# Rattus norvegicus Ifgga2l1 – Similar to interferon-inducible GTPase

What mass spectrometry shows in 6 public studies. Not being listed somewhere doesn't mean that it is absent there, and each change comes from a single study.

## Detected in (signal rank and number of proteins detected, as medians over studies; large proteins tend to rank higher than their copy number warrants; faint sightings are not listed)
NR8383 cells  rank 2900 of 6000 (1 study)
heart  rank 3100 of 4600 (1 study)

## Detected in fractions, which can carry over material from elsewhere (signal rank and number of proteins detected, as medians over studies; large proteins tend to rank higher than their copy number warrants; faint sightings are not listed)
liver, microsomes  rank 640 of 5400 (1 study)

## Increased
NHE6 knockout vs wild type [hippocampus of 8.5-month-old male rats]: 1.6-fold (n=7)
pregnancy (day 18 of gestation) vs non-pregnant [liver of adult female Wistar rats]: 2.1-fold (n=7)

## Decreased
angiotumoroid (tumor cells plus microvascular fragments) vs tumor cell spheroid [angiotumoroids of primary rat breast tumor cells co-cultured with adipose-derived microvascular fragments in low-attachment culture vs spheroids of primary rat breast tumor cells grown in low-attachment culture]: 2.7-fold (n=4)